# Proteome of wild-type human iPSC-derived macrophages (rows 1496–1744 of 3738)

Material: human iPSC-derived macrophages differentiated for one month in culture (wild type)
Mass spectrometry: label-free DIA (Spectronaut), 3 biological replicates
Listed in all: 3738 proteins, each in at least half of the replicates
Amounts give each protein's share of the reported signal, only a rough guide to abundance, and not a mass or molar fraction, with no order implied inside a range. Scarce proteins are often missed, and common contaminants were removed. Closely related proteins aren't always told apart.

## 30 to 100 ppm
ABHD11
ABHD16A
ACAD8
ACAP2
ACBD3
ACSL5
ADSL
AIMP1
AKAP13
ALDH2
ALDH3B1
ALDH5A1
AP3S1
ARFIP1
ARHGEF7
ATP1B3
ATP2B4
ATP5MF
BAG6
BCL2L13
BICD2
BLOC1S1
BPNT1
BTF3L4
BUB3
C11orf54
C5AR1
CAD
CAPN2
CARS2
CCDC93
CD36
CDKN2A
CHMP1B
CISD2
CKAP4
CKAP5
CMAS
CMC2
CNN2
COA6
COMMD2
COMMD3
COMMD5
COMMD6
COPE
COX20
CPM
CPNE8
CPT1A
CSNK2A1
CSRP1
CTSH
CYTH1
CYTH4
DAP3
DCTN5
DDI2
DDX46
DHX15
DIAPH1
DNAJA2
DNAJB1
DOCK10
DPP9
DPYSL3
DYNLRB1
EDF1
EIF2S3
EIF3H
ELMO2
EMC4
EMD
ENOPH1
EOGT
FASN
FCGR1A
FCGRT
FUBP1
FUNDC2
GART
GIMAP1
GLG1
GLRX5
GMPPA
GNG12
GPD1
GPS1
GSTM3
HINT3
HMGA1
HMGB3
HNMT
HNRNPH2
HNRNPR
HPRT1
HRAS
HTT
HYOU1
ICAM1
IDE
IDH3B
IFI16
IL18
IL4I1
IMPDH2
INF2
INPP5D
INPPL1
IPO7
ISOC2
ISYNA1
ITGA5
ITPR1
IVNS1ABP
KDELR1
KPNA4
KRT20
KRT7
KYAT3
LARS1
LBR
LYPLA2
LYZ
LZIC
MANBA
MAP3K5
MAPK14
MARS1
MATR3
MCCC1
MCU
ME3
MGLL
MLEC
MMUT
MOB1B/MOB1A
MRPS2
MTCH1
NADK
NADSYN1
NAGLU
NDUFC2
NDUFS6
NFU1
NPLOC4
NPTN
NUCKS1
NUDT21
OSGEP
OSTM1
PAICS
PCCA
PCCB
PDLIM2
PGM1
PGRMC1
PIN1
PITHD1
PLPBP
PNPLA6
POLD1
PPIL1
PREB
PRG2
PRMT1
PRRC1
PSMA2
PSMD9
PSPH
PSTPIP1
PTDSS1
PTGR1
PTRH2
PURB
RAB31
RAB9A
RABGGTB
RABIF
RAD23A
RAP1GDS1
RASA1
RBMS1
RDH13
RMDN3
RNF181
RO60
ROCK1
RPS10
RPS6KA3
RSL1D1
RUVBL1
RUVBL2
SARNP
SCO1
SEC23IP
SERINC1
SERPINH1
SF3B1
SF3B3
SGPL1
SLC1A4
SLC25A19
SLC30A1
SLC30A7
SLIRP
SNRPA
SNRPC
SNX17
SNX9
SORT1
SPPL2A
SPTBN1
SRM
STARD3NL
STAT2
STMN1
STOML2
STRN
STX8
SUMO2
TCEAL3
TECR
TFG
TIMM10
TM9SF4
TMED1
TMOD3
TNFAIP2
TRMT112
TTLL12
U2AF1
UBE2I
UBE2L6
UBQLN1
UBXN4
USP14
VAPB
VKORC1L1
VPS18
VPS35L
VPS4A
VTA1
WASHC3
WASHC4
WDR5
ZC3HAV1
ZFYVE16
ZMPSTE24